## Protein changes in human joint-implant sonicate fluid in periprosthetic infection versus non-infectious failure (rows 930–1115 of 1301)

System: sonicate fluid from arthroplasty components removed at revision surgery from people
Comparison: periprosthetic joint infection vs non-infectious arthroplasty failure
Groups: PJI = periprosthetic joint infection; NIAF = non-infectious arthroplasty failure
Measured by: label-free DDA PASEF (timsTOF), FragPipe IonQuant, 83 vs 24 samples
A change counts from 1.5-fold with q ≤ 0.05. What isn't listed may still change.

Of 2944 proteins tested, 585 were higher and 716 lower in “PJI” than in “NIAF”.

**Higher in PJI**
gene,protein,fold,consistent replicates
RHOA,Transforming protein RhoA,1.8-fold,69/83
XPO1,Exportin-1,1.8-fold,73/83
RHEB,GTP-binding protein Rheb,1.8-fold,57/78
USP9X,Ubiquitin carboxyl-terminal hydrolase 9X,1.8-fold,72/81
MOB1B,MOB kinase activator 1B,1.8-fold,74/81
GPX4,Phospholipid hydroperoxide glutathione peroxidase GPX4,1.8-fold,58/73
LTA4H,Leukotriene A-4 hydrolase,1.8-fold,76/83
ADSL,Adenylosuccinate lyase,1.8-fold,69/83
UCHL5,Ubiquitin carboxyl-terminal hydrolase isozyme L5,1.8-fold,38/49
HNRNPH2,Heterogeneous nuclear ribonucleoprotein H2,1.8-fold,66/79
HVCN1,Voltage-gated hydrogen channel 1,1.8-fold,46/63
FLII,Protein flightless-1 homolog,1.8-fold,68/81
PRPSAP2,Phosphoribosyl pyrophosphate synthase-associated protein 2,1.8-fold,62/80
DBNL,Drebrin-like protein,1.8-fold,78/83
RAD21,Double-strand-break repair protein rad21 homolog,1.8-fold,48/60
HPRT1,Hypoxanthine-guanine phosphoribosyltransferase,1.8-fold,68/83
HNRNPUL1,Heterogeneous nuclear ribonucleoprotein U-like protein 1,1.8-fold,57/76
SNRPGP15,Putative small nuclear ribonucleoprotein G-like protein 15,1.8-fold,37/46
WDR1,WD repeat-containing protein 1,1.7-fold,78/83
ADAR,Double-stranded RNA-specific adenosine deaminase,1.7-fold,52/67
PRDX6,Peroxiredoxin-6,1.7-fold,70/83
OXSR1,Serine/threonine-protein kinase OSR1,1.7-fold,66/80
DAGLB,Diacylglycerol lipase-beta,1.7-fold,36/46
IGLC7,Immunoglobulin lambda constant 7,1.7-fold,53/68
GAK,Cyclin-G-associated kinase,1.7-fold,41/58
STRN,Striatin,1.7-fold,49/56
IGLV3-25,Immunoglobulin lambda variable 3-25,1.7-fold,65/82
PLG,Plasminogen,1.7-fold,62/83
PRDX2,Peroxiredoxin-2,1.7-fold,61/83
NRBP1,Nuclear receptor-binding protein,1.7-fold,66/75
STAT2,Signal transducer and activator of transcription 2,1.7-fold,30/39
CD53,Leukocyte surface antigen CD53,1.7-fold,66/71
PDCD10,Programmed cell death protein 10,1.7-fold,55/67
ARPC1B,Actin-related protein 2/3 complex subunit 1B,1.7-fold,74/83
ACP1,Low molecular weight phosphotyrosine protein phosphatase,1.7-fold,68/83
UBA3,NEDD8-activating enzyme E1 catalytic subunit,1.7-fold,36/39
NASP,Nuclear autoantigenic sperm protein,1.7-fold,17/23
ALAD,Delta-aminolevulinic acid dehydratase,1.7-fold,60/80
NPLOC4,Nuclear protein localization protein 4 homolog,1.7-fold,63/72
LIMS1,LIM and senescent cell antigen-like-containing domain protein 1,1.7-fold,54/73
CTPS2,CTP synthase 2,1.7-fold,56/62
PPP2R1A,Serine/threonine-protein phosphatase 2A 65 kDa regulatory subunit A alpha isoform,1.7-fold,73/83
MYH9,Myosin-9,1.7-fold,82/83
BPNT1,"3'(2'),5'-bisphosphate nucleotidase 1",1.7-fold,39/51
IGLV3-10,Immunoglobulin lambda variable 3-10,1.7-fold,68/83
BUD31,Protein BUD31 homolog,1.7-fold,45/47
PGP,Glycerol-3-phosphate phosphatase,1.7-fold,37/40
PSMD6,26S proteasome non-ATPase regulatory subunit 6,1.7-fold,71/82
HINT1,Adenosine 5'-monophosphoramidase HINT1,1.7-fold,76/83
ARPC3,Actin-related protein 2/3 complex subunit 3,1.7-fold,67/83
IGHV2-5,Immunoglobulin heavy variable 2-5,1.7-fold,36/48
HNRNPF,Heterogeneous nuclear ribonucleoprotein F,1.7-fold,71/83
TRAPPC4,Trafficking protein particle complex subunit 4,1.7-fold,46/48
HNRNPLL,Heterogeneous nuclear ribonucleoprotein L-like,1.7-fold,52/60
IGHV3-11,Immunoglobulin heavy variable 3-11,1.7-fold,34/44
ARPC5,Actin-related protein 2/3 complex subunit 5,1.7-fold,76/83
NUDT16,U8 snoRNA-decapping enzyme,1.7-fold,35/42
CA2,Carbonic anhydrase 2,1.7-fold,62/83
PTPN11,Tyrosine-protein phosphatase non-receptor type 11,1.7-fold,50/71
RAB18,Ras-related protein Rab-18,1.7-fold,59/75
HMGN2,Non-histone chromosomal protein HMG-17,1.7-fold,56/80
RIN3,Ras and Rab interactor 3,1.6-fold,46/62
USP5,Ubiquitin carboxyl-terminal hydrolase 5,1.6-fold,75/83
CBX3,Chromobox protein homolog 3,1.6-fold,76/82
DDT,D-dopachrome decarboxylase,1.6-fold,73/83
PDS5A,Sister chromatid cohesion protein PDS5 homolog A,1.6-fold,50/59
ATG3,Ubiquitin-like-conjugating enzyme ATG3,1.6-fold,64/82
SMDT1,"Essential MCU regulator, mitochondrial",1.6-fold,46/55
MMP1,Interstitial collagenase,1.6-fold,64/76
DUSP23,Dual specificity protein phosphatase 23,1.6-fold,37/47
PHPT1,14 kDa phosphohistidine phosphatase,1.6-fold,65/77
AP1S2,AP-1 complex subunit sigma-2,1.6-fold,55/60
CPNE1,Copine-1,1.6-fold,66/83
COASY,Bifunctional coenzyme A synthase,1.6-fold,54/68
SNX3,Sorting nexin-3,1.6-fold,69/80
GNA14,Guanine nucleotide-binding protein subunit alpha-14,1.6-fold,72/82
SRP54,Signal recognition particle subunit SRP54,1.6-fold,45/57
C1RL,Complement C1r subcomponent-like protein,1.6-fold,62/80
MPP1,55 kDa erythrocyte membrane protein,1.6-fold,60/83
SERPINA1,Alpha-1-antitrypsin,1.6-fold,66/83
JCHAIN,Immunoglobulin J chain,1.6-fold,68/83
AP1M1,AP-1 complex subunit mu-1,1.6-fold,68/79
MTHFD1,"C-1-tetrahydrofolate synthase, cytoplasmic",1.6-fold,70/83
IGLV1-51,Immunoglobulin lambda variable 1-51,1.6-fold,71/83
NUBP2,Cytosolic Fe-S cluster assembly factor NUBP2,1.6-fold,64/75
SORD,Sorbitol dehydrogenase,1.6-fold,58/79
HCFC1,Host cell factor 1,1.6-fold,45/62
RAB7A,Ras-related protein Rab-7a,1.6-fold,72/83
ERLIN1,Erlin-1,1.6-fold,67/81
PPP4C,Serine/threonine-protein phosphatase 4 catalytic subunit,1.6-fold,54/65
HBB,Hemoglobin subunit beta,1.6-fold,62/83
GNAQ,Guanine nucleotide-binding protein G(q) subunit alpha,1.6-fold,65/76
H3C1,Histone H3.1,1.6-fold,78/83

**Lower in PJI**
gene name,protein name,fold,consistent replicates
VSIG4,V-set and immunoglobulin domain-containing protein 4,1.9-fold,19/26
PDIA6,Protein disulfide-isomerase A6,1.9-fold,78/83
P3H1,Prolyl 3-hydroxylase 1,1.9-fold,44/60
FDX1,"Adrenodoxin, mitochondrial",1.9-fold,17/24
CHID1,Chitinase domain-containing protein 1,1.9-fold,15/20
KYNU,Kynureninase,1.9-fold,51/67
FCGR2B,Low affinity immunoglobulin gamma Fc region receptor II-b,1.9-fold,22/24
APOE,Apolipoprotein E,1.9-fold,68/83
RPS19,Small ribosomal subunit protein eS19,1.9-fold,48/58
RPL10,Large ribosomal subunit protein uL16,1.9-fold,63/82
NDUFV1,"NADH dehydrogenase [ubiquinone] flavoprotein 1, mitochondrial",1.9-fold,38/46
SCFD1,Sec1 family domain-containing protein 1,1.9-fold,58/72
SERPINE2,Glia-derived nexin,1.9-fold,33/37
FKBP15,FK506-binding protein 15,1.9-fold,64/79
AGK,"Acylglycerol kinase, mitochondrial",1.9-fold,19/24
SRPRB,Signal recognition particle receptor subunit beta,1.9-fold,56/68
HIBCH,"3-hydroxyisobutyryl-CoA hydrolase, mitochondrial",1.9-fold,20/28
STEAP3,Metalloreductase STEAP3,1.9-fold,6/6
VAMP3,Vesicle-associated membrane protein 3,1.9-fold,66/79
MCCC2,"Methylcrotonoyl-CoA carboxylase beta chain, mitochondrial",1.9-fold,11/11
CD44,CD44 antigen,1.9-fold,80/83
SNRNP200,U5 small nuclear ribonucleoprotein 200 kDa helicase,1.9-fold,56/68
CCDC80,Coiled-coil domain-containing protein 80,1.9-fold,49/60
SLC27A3,Long-chain fatty acid transport protein 3,1.9-fold,50/54
ECM1,Extracellular matrix protein 1,1.9-fold,65/82
MRC2,C-type mannose receptor 2,1.9-fold,29/41
LMAN1,Protein ERGIC-53,1.9-fold,70/80
STAB1,Stabilin-1,1.9-fold,18/22
HK1,Hexokinase-1,1.9-fold,71/83
SLC25A4,ADP/ATP translocase 1,1.9-fold,12/16
DCTN2,Dynactin subunit 2,1.9-fold,51/68
RPL35,Large ribosomal subunit protein uL29,1.9-fold,60/73
ECHDC1,Ethylmalonyl-CoA decarboxylase,1.9-fold,25/30
ATP5F1B,"ATP synthase F(1) complex subunit beta, mitochondrial",1.9-fold,81/83
CRYL1,Lambda-crystallin homolog,1.9-fold,39/48
QSOX1,Sulfhydryl oxidase 1,1.9-fold,64/81
ATP6V1D,V-type proton ATPase subunit D,1.9-fold,66/80
PGM3,Phosphoacetylglucosamine mutase,1.8-fold,46/56
MRPL38,Large ribosomal subunit protein mL38,1.8-fold,25/27
TYMP,Thymidine phosphorylase,1.8-fold,74/83
MTCH1,Mitochondrial carrier homolog 1,1.8-fold,7/9
F12,Coagulation factor XII,1.8-fold,66/83
MYO1B,Unconventional myosin-Ib,1.8-fold,23/28
TECR,Very-long-chain enoyl-CoA reductase,1.8-fold,54/70
RPL34,Large ribosomal subunit protein eL34,1.8-fold,53/63
SOAT1,Sterol O-acyltransferase 1,1.8-fold,18/20
GPX3,Glutathione peroxidase 3,1.8-fold,66/82
RSL1D1,Ribosomal L1 domain-containing protein 1,1.8-fold,45/55
RPL13,Large ribosomal subunit protein eL13,1.8-fold,62/80
CBR3,Carbonyl reductase [NADPH] 3,1.8-fold,6/6
NDUFA9,"NADH dehydrogenase [ubiquinone] 1 alpha subcomplex subunit 9, mitochondrial",1.8-fold,44/61
PTMS,Parathymosin,1.8-fold,45/55
DYNC1LI2,Cytoplasmic dynein 1 light intermediate chain 2,1.8-fold,11/12
EEF1D,Elongation factor 1-delta,1.8-fold,68/78
CDS2,Phosphatidate cytidylyltransferase 2,1.8-fold,57/66
KHSRP,Far upstream element-binding protein 2,1.8-fold,47/62
NMES1,Normal mucosa of esophagus-specific gene 1 protein,1.8-fold,35/46
NNT,"NAD(P) transhydrogenase, mitochondrial",1.8-fold,74/79
TUFM,"Elongation factor Tu, mitochondrial",1.8-fold,75/83
NAP1L1,Nucleosome assembly protein 1-like 1,1.8-fold,64/81
ATP5PD,"ATP synthase peripheral stalk subunit d, mitochondrial",1.8-fold,67/82
RPS6,Small ribosomal subunit protein eS6,1.8-fold,69/80
UAP1,UDP-N-acetylhexosamine pyrophosphorylase,1.8-fold,38/47
CKAP4,Cytoskeleton-associated protein 4,1.8-fold,67/83
FTH1,Ferritin heavy chain,1.8-fold,76/83
SCO1,"Protein SCO1 homolog, mitochondrial",1.8-fold,13/15
VAPB,Vesicle-associated membrane protein-associated protein B/C,1.8-fold,33/38
RPL24,Large ribosomal subunit protein eL24,1.8-fold,66/79
FOLR2,Folate receptor beta,1.8-fold,33/46
C2,Complement C2,1.8-fold,67/83
SLC39A7,Zinc transporter SLC39A7,1.8-fold,61/65
SNX1,Sorting nexin-1,1.8-fold,53/60
TFG,Protein TFG,1.8-fold,42/50
CRTAP,Cartilage-associated protein,1.8-fold,51/59
PON2,Serum paraoxonase/arylesterase 2,1.8-fold,28/32
PNPLA6,Patatin-like phospholipase domain-containing protein 6,1.8-fold,41/51
PTGR1,Prostaglandin reductase 1,1.8-fold,29/39
RPL18,Large ribosomal subunit protein eL18,1.8-fold,69/83
RPL13A,Large ribosomal subunit protein uL13,1.8-fold,64/80
POSTN,Periostin,1.8-fold,69/83
CHI3L1,Chitinase-3-like protein 1,1.8-fold,63/81
SRRM1,Serine/arginine repetitive matrix protein 1,1.8-fold,38/42
MDH2,"Malate dehydrogenase, mitochondrial",1.8-fold,77/83
ERAP1,Endoplasmic reticulum aminopeptidase 1,1.8-fold,48/68
COX6B1,Cytochrome c oxidase subunit 6B1,1.8-fold,46/65
GUSB,Beta-glucuronidase,1.8-fold,63/75
ATP5ME,"ATP synthase F(0) complex subunit e, mitochondrial",1.8-fold,28/34
RPL7,Large ribosomal subunit protein uL30,1.8-fold,62/83
MOGS,Mannosyl-oligosaccharide glucosidase,1.8-fold,65/75
ZMPSTE24,CAAX prenyl protease 1 homolog,1.8-fold,54/73
SCPEP1,Retinoid-inducible serine carboxypeptidase,1.8-fold,42/46
LMNB2,Lamin-B2,1.8-fold,60/80
RTN4,Reticulon-4,1.8-fold,75/83